# CWINV3 – Beta-fructofuranosidase, insoluble isoenzyme CWINV3 in Arabidopsis thaliana

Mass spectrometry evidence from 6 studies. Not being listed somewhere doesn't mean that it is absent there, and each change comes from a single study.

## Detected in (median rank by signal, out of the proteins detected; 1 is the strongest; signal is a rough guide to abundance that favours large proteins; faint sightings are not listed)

root [rank 2400 of 4700 (2 studies, 2200 to 2600)]
seed [rank 5400 of 7800 (1 study)]

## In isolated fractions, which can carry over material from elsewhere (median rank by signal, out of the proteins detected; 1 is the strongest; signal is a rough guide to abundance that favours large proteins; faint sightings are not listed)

leaf apoplast, apoplastic fluid (Arabidopsis thaliana with Albugo laibachii) [rank 560 of 2000 (1 study)]

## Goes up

leaves of 28-day-old Arabidopsis thaliana plants | pNHP2 line vs wild type | 2× (n=3)
whole seedlings of Arabidopsis thaliana Col-0 grown 3 days in the dark | 72 h white light vs 0 h (etiolated) | 1.8× (n=3)
whole seedlings of Arabidopsis thaliana Col-0 grown 3 days in the dark | 96 h white light vs 0 h (etiolated) | 1.7× (n=3)